Cpne4 (Copine-4), Mus musculus

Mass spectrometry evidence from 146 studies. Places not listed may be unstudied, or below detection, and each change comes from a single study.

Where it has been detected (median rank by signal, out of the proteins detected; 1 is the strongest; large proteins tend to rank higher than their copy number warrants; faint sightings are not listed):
  hippocampal neurons; rank 1100 of 7300 (2 studies, 480 to 1700)
  olfactory bulb; rank 820 of 3600 (3 studies, 770 to 1700)
  dentate gyrus; rank 900 of 3800 (2 studies, 420 to 1400)
  frontal cortex; rank 1400 of 5400 (2 studies, 1200 to 1700)
  hippocampus; rank 1300 of 4400 (39 studies, middle half 930 to 1500)
  prefrontal cortex; rank 1600 of 5600 (4 studies, 1300 to 1900)
  cultured hippocampal neurons; rank 1500 of 4400 (1 study)
  hippocampal CA pyramidal cell layer; rank 1400 of 3800 (1 study)
  hippocampal graft (Homo sapiens with Mus musculus); rank 2000 of 7600 (1 study)
  cortical neurons; rank 1600 of 4900 (7 studies, 1000 to 3000)
  mixed forebrain culture; rank 1400 of 3300 (1 study)
  cerebral cortex; rank 1700 of 5000 (13 studies, middle half 1500 to 2500)
  thalamus; rank 2400 of 8800 (1 study)
  striatum; rank 1900 of 5700 (7 studies, 440 to 2200)
  corpus callosum; rank 1900 of 5100 (2 studies, 1500 to 2200)
  nucleus accumbens; rank 1900 of 5400 (1 study)
  brain; rank 2000 of 5400 (39 studies, middle half 1600 to 2300)
  dentate gyrus granule cell layer; rank 1800 of 3700 (1 study)
  cortex; rank 2400 of 5400 (2 studies, 1800 to 3100)
  hypothalamus; rank 2600 of 6300 (5 studies, 2300 to 3200)
  primary neurons; rank 3300 of 9200 (1 study)
  ventral tegmental area; rank 2000 of 3200 (1 study)
  midbrain; rank 2600 of 5100 (1 study)
  muscle; rank 2400 of 3500 (1 study)
  cortical neurons (Mus musculus with West Nile virus); rank 2900 of 4800 (1 study)
  NIH-3T3 cells; rank 3600 of 6800 (1 study)
  cancer-associated fibroblasts; rank 3300 of 5500 (1 study)
  glomeruli; rank 4700 of 9700 (1 study)
  cerebellum; rank 4200 of 6800 (2 studies, 3900 to 4500)
  kidney; rank 5400 of 11000 (1 study)
  liver; rank 5400 of 11000 (1 study)
  kidney glomerulus; rank 5200 of 8800 (1 study)
  dorsal root ganglion; rank 4900 of 7900 (3 studies, 3400 to 5100)

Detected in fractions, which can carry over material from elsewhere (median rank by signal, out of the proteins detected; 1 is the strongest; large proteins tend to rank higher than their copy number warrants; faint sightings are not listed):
  striatum, synaptosomes; rank 330 of 7800 (1 study)
  hippocampus, P2 membrane fraction; rank 690 of 2900 (1 study)
  brain, synaptoneurosomes; rank 970 of 4300 (1 study)
  cerebral cortex, synaptoneurosomes; rank 1400 of 8600 (1 study)
  hippocampus, synaptosomes; rank 1100 of 4800 (5 studies, 630 to 1200)
  cortical neuron neurites, neurites; rank 1100 of 4500 (1 study)
  hippocampus, cytosol; rank 1800 of 7800 (1 study)
  cerebral cortex, synaptosomes; rank 1700 of 6400 (2 studies, 1400 to 1900)

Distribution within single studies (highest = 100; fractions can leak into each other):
  hippocampus 100, cerebral cortex 61, cerebellum 15
  brain 100, kidney 18, liver 17
  dorsal spinal cord 100, dorsal root ganglion 46, sciatic nerve 42
  olfactory bulb 100, hippocampus 90, septum 90, frontal cortex 58, down to cerebellum 7

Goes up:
  NIH3T3 mouse fibroblast stable clones expressing human Erk1; Erk1 R84H vs wild-type Erk1, day 3: 3.6x (n=3)
  sciatic nerve of C57BL/6J mice; 14-week-old vs 4-week-old females: 1.6x (n=3)

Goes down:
  hippocampus of 10-week-old male mice; CMTR1 conditional knockout (Emx1-Cre) vs wild type: 1.3x (n=4)
  allograft tumors of mouse melanoma cells grown in C57BL/6 mice; Ndufs4 knockout vs non-targeting control: 1.7x (n=4)
  sciatic nerve of 4-week-old male mice; spared nerve injury vs sham surgery, 14 days after: 2.3x (n=6)

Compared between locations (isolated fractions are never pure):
  Mus musculus; brain capillary fraction vs whole brain lysate: 4.8x lower (n=4)
  Mus musculus; isolated brain endothelial cells vs full brain tissue: 32x lower (n=4)
  Mus musculus; cerebellum vs frontal cortex: 7.9x lower (n=8)
  Mus musculus; dorsal spinal cord vs dorsal root ganglia: 2.1x higher (n=6)
  Mus musculus; hippocampus vs cerebral cortex: 1.8x higher (n=16)
  Mus musculus; kidney vs brain: 5.7x lower (n=2)
  Mus musculus; liver vs brain: 5.8x lower (n=2)

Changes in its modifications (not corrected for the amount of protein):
  S204 phosphorylation (Q8BLR2): hippocampus of adult male C57BL/6N mice; pilocarpine-induced status epilepticus vs mock treatment, both 24 h after, diazepam given to both: 1.6x higher (n=4)